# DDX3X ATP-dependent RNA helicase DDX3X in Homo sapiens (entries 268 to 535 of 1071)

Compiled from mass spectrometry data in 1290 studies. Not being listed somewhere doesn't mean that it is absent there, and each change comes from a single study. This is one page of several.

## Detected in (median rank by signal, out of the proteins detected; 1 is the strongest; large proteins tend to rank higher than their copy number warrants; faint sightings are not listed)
fibroblasts | #380 of 5700 (6 studies, 78 to 1000)
H226 cells | #280 of 3100 (1 study)
SeAx cells | #300 of 3500 (1 study)
SUIT-2.028 cells | #210 of 1700 (1 study)
MKN45 cells | #250 of 2400 (1 study)
head and neck squamous cell carcinoma tumor | #480 of 9200 (1 study)
proximal tubular epithelial cells | #410 of 6400 (1 study)
iPSC-derived cardiomyocyte differentiation culture | #340 of 4400 (1 study)
EA.hy926 cells | #460 of 7900 (2 studies, 200 to 710)
pancreatic cancer cells | #410 of 6300 (3 studies, 100 to 830)
intestinal epithelial cell monolayers | #380 of 5500 (1 study)
T47D cells | #360 of 4800 (7 studies, 200 to 800)
bone marrow plasma cells | #360 of 4900 (2 studies, 260 to 470)
VL-17A cells | #410 of 6100 (1 study)
HCC827 cells | #350 of 4500 (2 studies, 310 to 390)
breast | #400 of 5900 (3 studies, 380 to 740)
CD34+ hematopoietic stem/progenitor cells | #440 of 7000 (1 study)
SK-N-BE(2) cells | #430 of 6600 (2 studies, 230 to 630)
craniopharyngioma | #320 of 3600 (1 study)
SiHa cells | #200 of 1400 (1 study)
ChiPS4 cells | #330 of 3900 (1 study)
MCF10A cells | #420 of 6000 (8 studies, middle half 300 to 700)
HD-MB03 cells | #360 of 4300 (2 studies, 110 to 610)
HepG2 cells | #440 of 6400 (18 studies, middle half 340 to 620)
Ramos cells | #370 of 4500 (5 studies, 130 to 580)
HEK293A cells | #360 of 4400 (1 study)
meibomian gland carcinoma cells | #340 of 3800 (1 study)
ovarian carcinoma | #370 of 4400 (1 study)
A549-ACE2 cells (Homo sapiens with Severe acute respiratory syndrome-related coronavirus) | #420 of 5700 (1 study)
MKN cells | #260 of 2200 (1 study)
bone marrow-derived mesenchymal stromal cells | #140 of 650 (1 study)
induced regulatory T cells | #330 of 3500 (1 study)
A673 cells | #430 of 5900 (2 studies, 200 to 660)
articular chondrocytes | #480 of 7200 (1 study)
COR-L24 cells | #520 of 8500 (1 study)
ARPE-19 cells | #460 of 6600 (2 studies, 300 to 610)
ES-2 cells | #390 of 4800 (1 study)
HFF-1 cells | #390 of 4700 (4 studies, 200 to 920)
H1299 cells | #480 of 7300 (3 studies, 220 to 540)
AC16 cells | #460 of 6500 (2 studies, 340 to 570)
RD cells | #500 of 7700 (2 studies, 340 to 660)
Jurkat cells | #450 of 6200 (13 studies, middle half 320 to 680)
MAST109 cells | #540 of 8700 (1 study)
OCI-AML2 cells | #420 of 5200 (2 studies, 260 to 580)
Mast97 cells | #540 of 8700 (1 study)
KGN cells | #370 of 4100 (3 studies, 260 to 490)
H1792 cells | #310 of 2900 (1 study)
BE(2)-C cells | #430 of 5400 (2 studies, 320 to 540)
IGROV1 cells | #420 of 5200 (1 study)
1411H cells | #270 of 2100 (1 study)
stem cell-derived cardiomyocyte aggregates | #370 of 4000 (1 study)
RPTEC/TERT1 cells | #370 of 4000 (1 study)
aortic endothelial cells | #360 of 3700 (1 study)
H292 cells | #240 of 1700 (1 study)
chorionic villi | #230 of 1500 (1 study)
CD4+ CAR-T cells | #430 of 5100 (1 study)
MOLM-13 cells | #460 of 5800 (3 studies, 270 to 600)
786-O cells | #200 of 1100 (2 studies, 35 to 360)
HMy2.C1R cells | #530 of 7700 (1 study)
iPSC-derived microglia | #420 of 4800 (4 studies, 350 to 810)
DKFZ-BT40 cells | #460 of 5600 (1 study)
MKL-1 cells (Homo sapiens with Merkel cell polyomavirus) | #380 of 3900 (1 study)
naive T cells | #450 of 5400 (1 study)
low-grade serous ovarian carcinoma cell lines | #450 of 5500 (1 study)
neural progenitor cells | #470 of 5700 (5 studies, 420 to 600)
pancreatic β-like cell spheroids | #300 of 2400 (1 study)
BEAS-2B cells | #450 of 5100 (2 studies, 300 to 590)
22Rv1 cells | #450 of 5200 (7 studies, 160 to 780)
neural stem cells | #580 of 8400 (2 studies, 400 to 750)
neural stem cell spheroids | #330 of 2600 (1 study)
SEM cells | #570 of 8100 (1 study)
NT2 cells | #500 of 6100 (2 studies, 440 to 550)
iPSC-derived cardioids | #430 of 4600 (1 study)
transplanted colon organoids | #440 of 4700 (1 study)
placental villi | #360 of 3200 (1 study)
bone marrow mesenchymal stem cells | #480 of 5500 (2 studies, 270 to 680)
memory T cells | #480 of 5500 (1 study)
placental villi (Homo sapiens with Zika virus) | #370 of 3200 (1 study)
RPMI-8226 cells | #450 of 4900 (3 studies, 170 to 560)
OE33 cells | #390 of 3700 (1 study)
U-87 MG cells | #470 of 5200 (4 studies, 210 to 680)
low-density neutrophils | #370 of 3200 (1 study)
oral squamous cell carcinoma | #440 of 4600 (1 study)
HL-60 cells | #440 of 4600 (4 studies, 230 to 3000)
H441 cells | #570 of 7600 (3 studies, 260 to 710)
enteroids | #520 of 6300 (1 study)
foreskin fibroblasts | #360 of 3000 (3 studies, 310 to 440)
LNCaP cells | #420 of 4000 (7 studies, 180 to 680)
iPSC-derived cardiomyocytes | #380 of 3300 (7 studies, 88 to 700)
HPAF-II cells | #470 of 4900 (1 study)
iPSC-derived macrophages | #450 of 4500 (4 studies, 250 to 600)
thymus | #370 of 3100 (1 study)
OCI-AML3 cells | #490 of 5200 (2 studies, 260 to 720)
hippocampal graft (Homo sapiens with Mus musculus) | #590 of 7600 (1 study)
ovarian tumor | #640 of 8900 (1 study)
BT40 cells | #460 of 4600 (1 study)
cancer cell lines | #570 of 6900 (2 studies, 280 to 850)
Burkitt lymphoma tumor | #480 of 4900 (1 study)
DLD-1 cells | #420 of 3800 (7 studies, 190 to 610)
peripheral blood leukemia cells | #510 of 5600 (3 studies, 470 to 540)
kidney cortex | #410 of 3600 (2 studies, 250 to 570)
CD8+ CAR-T cells | #550 of 6400 (1 study)
trophectoderm stem cells | #380 of 3000 (1 study)
SK-HEP-1 cells | #420 of 3600 (1 study)
KCNR cells | #650 of 8700 (1 study)
glioblastoma cells | #490 of 5000 (6 studies, 280 to 1100)
HSMM-C3 cells | #450 of 4100 (1 study)
peripheral blood AML blasts | #520 of 5500 (1 study)
hematopoietic stem cells | #420 of 3500 (1 study)
MV4-11 cells | #570 of 6300 (6 studies, 330 to 860)
astrocytes | #450 of 4000 (3 studies, 160 to 980)
endothelial cells | #370 of 2700 (2 studies, 200 to 540)
Capan-2 cells | #510 of 4900 (1 study)
pancreas | #430 of 3600 (6 studies, 330 to 1000)
midbrain organoids | #480 of 4400 (2 studies, 380 to 580)
H460 cells | #510 of 4800 (2 studies, 430 to 590)
bone marrow mesenchymal stromal cells | #510 of 4800 (2 studies, 280 to 740)
esophagus | #430 of 3400 (5 studies, 280 to 790)
pancreatic tumor | #670 of 8200 (2 studies, 350 to 1000)
diffuse intrinsic pontine glioma cells | #380 of 2600 (1 study)
UPMD2 cells | #420 of 3200 (1 study)
telencephalic organoids | #570 of 5900 (1 study)
pancreatic stroma | #330 of 2000 (1 study)
myospheres | #370 of 2500 (1 study)
CD34+ bone marrow cells | #480 of 4100 (1 study)
OSU-CLL cells | #220 of 840 (1 study)
OVCAR-3 cells | #640 of 7300 (3 studies, 360 to 780)
prostate tumor xenograft | #290 of 1500 (1 study)
HT-1080 cells | #520 of 4600 (4 studies, 410 to 610)
skin fibroblasts | #480 of 3900 (8 studies, middle half 380 to 800)
double-positive cells | #580 of 5800 (1 study)
OCI cells | #410 of 2900 (1 study)
BPH1 cells | #300 of 1600 (1 study)
colon goblet cells | #630 of 6800 (1 study)
Caki-1 cells | #320 of 1700 (2 studies, 250 to 380)
A549-ACE2 cells (Homo sapiens with Severe acute respiratory syndrome coronavirus 2) | #600 of 6000 (2 studies, 420 to 770)
neuroepithelial stem cells | #440 of 3200 (1 study)
lung microvascular endothelial cells | #520 of 4600 (1 study)
glomeruli | #440 of 3300 (2 studies, 200 to 680)
HMEC-1 cells | #450 of 3300 (1 study)
kidney tubules | #550 of 5000 (1 study)
pluripotent stem cells | #590 of 5600 (1 study)
ERα-CALUX cells | #540 of 4700 (1 study)
IMR-90 cells | #690 of 7500 (1 study)
aortic smooth muscle cells | #580 of 5300 (1 study)
skeletal muscle myotubes | #470 of 3400 (2 studies, 260 to 680)
coronary artery endothelial cells | #410 of 2600 (2 studies, 180 to 630)
PeTa cells | #480 of 3700 (1 study)
metastatic pancreatic ductal adenocarcinoma tumor | #670 of 7000 (1 study)
LN-18 cells | #380 of 2300 (1 study)
HK-2 cells | #550 of 4600 (2 studies, 290 to 800)
induced hepatocytes | #620 of 5900 (1 study)
T24 cells | #530 of 4400 (4 studies, 110 to 920)
reticulocytes | #280 of 1200 (1 study)
iPSC-derived dopaminergic neurons | #770 of 8800 (1 study)
HFE cells | #340 of 1700 (1 study)
decidua | #360 of 1900 (1 study)
AMO-1 cells | #600 of 5300 (1 study)
osteoblasts | #700 of 7100 (1 study)
A549-ACE2 cells | #640 of 6000 (2 studies, 450 to 840)
dermal fibroblasts | #600 of 5000 (9 studies, middle half 470 to 700)
JJN-3 cells | #770 of 8400 (1 study)
differentiated neural progenitor cells | #650 of 5900 (1 study)
Kasumi-1 cells | #570 of 4500 (3 studies, 280 to 860)
QH cells | #500 of 3500 (1 study)
leukemic stem/progenitor cells | #750 of 7800 (1 study)
colorectal tumor | #540 of 4000 (5 studies, 400 to 1200)
ACH-3P cells | #430 of 2600 (1 study)
HEK293T cells (Homo sapiens with Human immunodeficiency virus 2) | #240 of 820 (1 study)
patient-derived tumoroids | #700 of 6600 (1 study)
iris | #450 of 2800 (1 study)
IMR-32 cells | #480 of 3200 (1 study)
T cells | #540 of 3900 (6 studies, 260 to 1300)
nasal epithelium ALI culture (Homo sapiens with Severe acute respiratory syndrome coronavirus 2) | #570 of 4300 (1 study)
stratum corneum | #520 of 3500 (1 study)
endometrial stromal cells | #310 of 1300 (1 study)
NCI-H929 cells | #810 of 8500 (1 study)
tubulointerstitium | #320 of 1300 (1 study)
iPSC-derived astrocytes | #730 of 6800 (2 studies, 710 to 750)
RH36 cells | #580 of 4300 (1 study)
NCI-H2030 cells | #700 of 6200 (1 study)
granulosa cells | #600 of 4600 (3 studies, 570 to 740)
NCI-H292 cells | #400 of 2000 (1 study)
HEK293T cells (Homo sapiens with Human immunodeficiency virus 1) | #250 of 800 (1 study)
colon organoids | #620 of 4800 (2 studies, 360 to 880)
mobilized peripheral blood CD34+ cells | #810 of 8300 (1 study)
OVCAR-8 cells | #700 of 6000 (1 study)
brain | #640 of 5100 (3 studies, 370 to 1100)
lung tumor | #620 of 4700 (5 studies, 410 to 1300)
NUGC cells | #430 of 2200 (1 study)
brainstem organoids | #490 of 3000 (1 study)
neurons | #680 of 5800 (1 study)
RT-112 cells | #460 of 2600 (2 studies, 150 to 770)
induced neurons | #690 of 5900 (5 studies, 350 to 920)
circulating osteoprogenitor cells | #480 of 2900 (1 study)
epidermal keratinocytes | #490 of 2900 (3 studies, 440 to 980)
nasal epithelium ALI culture | #600 of 4300 (1 study)
melanoma | #710 of 6100 (2 studies, 630 to 800)
pancreatic islets | #620 of 4700 (3 studies, 420 to 1000)
thyroid gland | #590 of 4100 (2 studies, 510 to 670)
SGBS preadipocytes | #470 of 2600 (1 study)
coronary artery smooth muscle cells | #550 of 3600 (2 studies, 480 to 620)
AML cells | #700 of 5800 (4 studies, 370 to 1100)
bone marrow mesenchymal progenitor cells | #540 of 3500 (1 study)
podocytes | #500 of 2900 (1 study)
HEL cells | #690 of 5500 (1 study)
H1975 cells | #510 of 3000 (1 study)
MRC-5 cells | #460 of 2400 (2 studies, 210 to 710)
adrenal gland | #750 of 6300 (3 studies, 440 to 870)
breast tumor | #630 of 4400 (6 studies, 280 to 950)
UPMM3 cells | #540 of 3200 (1 study)
skin | #520 of 2900 (13 studies, middle half 330 to 720)
cardiac organoids | #680 of 5000 (2 studies, 650 to 700)
colorectal cancer organoids | #650 of 4600 (4 studies, 180 to 1200)
NCM460 cells | #350 of 1300 (1 study)
cardiac fibroblasts | #550 of 3200 (2 studies, 500 to 600)
esophageal epithelium | #490 of 2500 (1 study)
honeycomb cyst airway | #580 of 3500 (1 study)
differentiated neurons | #550 of 3200 (1 study)
imBMEP-A cells | #580 of 3500 (1 study)
sputum | #500 of 2600 (1 study)
HUVEC | #650 of 4300 (4 studies, 160 to 930)
NIH:OVCAR-3 cells | #700 of 4900 (1 study)
synovial fibroblasts | #640 of 4100 (2 studies, 390 to 890)
endometrium | #630 of 4000 (1 study)
kidney tubulointerstitium | #830 of 6800 (1 study)
chronic lymphocytic leukemia cells | #620 of 3800 (3 studies, 450 to 1500)
limbal epithelial stem cells | #650 of 4100 (1 study)
pancreatic duct-like organoids | #730 of 5200 (2 studies, 250 to 1200)
ReN-derived astrocytes | #490 of 2300 (1 study)
conventional CD4+ T cells | #560 of 3000 (1 study)
regulatory T cells | #570 of 3100 (1 study)
OE19 cells | #580 of 3200 (1 study)
colon submucosa/wall | #560 of 3000 (1 study)
NUGC-4 cells | #500 of 2300 (1 study)
uterine fluid | #510 of 2400 (1 study)
cardiac microtissue | #590 of 3300 (1 study)
ascending colon | #490 of 2300 (1 study)
OVSAHO cells | #730 of 5000 (1 study)
Purkinje cells | #600 of 3400 (1 study)
colon | #690 of 4400 (6 studies, 420 to 1000)
pheochromocytoma cells | #630 of 3600 (1 study)
1321N1 cells | #1100 of 11000 (1 study)
heart left ventricle | #780 of 5500 (3 studies, 740 to 2100)
kidney organoids | #660 of 3800 (2 studies, 450 to 860)
vertebral bone marrow | #290 of 760 (1 study)
LS180 cells | #1100 of 11000 (1 study)
medulloblastoma tumor | #970 of 8300 (1 study)
SK-MEL-2 cells | #880 of 6600 (1 study)
CD8+ T cells | #530 of 2400 (4 studies, 290 to 1200)
colorectal adenoma | #800 of 5200 (2 studies, 790 to 810)
small airway | #570 of 2600 (1 study)
epithelium overlying fibroblastic foci | #560 of 2500 (1 study)
C3A cells | #660 of 3400 (1 study)
prefrontal cortex | #1000 of 8500 (1 study)
medulloblastoma | #990 of 7700 (2 studies, 950 to 1000)
pleura | #840 of 5500 (1 study)
SK-OV-3 cells | #650 of 3300 (2 studies, 450 to 840)
LGG275 astrocytoma cells | #820 of 5300 (1 study)
liver spheroids | #430 of 1500 (1 study)
OMM2.5 cells | #660 of 3400 (1 study)
SK-MEL-28 cells | #960 of 7000 (2 studies, 440 to 1500)
skin tumor | #930 of 6500 (1 study)
small intestine epithelium | #340 of 890 (1 study)
skull | #670 of 3300 (1 study)
monocyte-derived macrophages | #770 of 4300 (9 studies, middle half 500 to 870)
glioblastoma tumor | #660 of 3100 (1 study)
epidermis of skin equivalent | #710 of 3700 (1 study)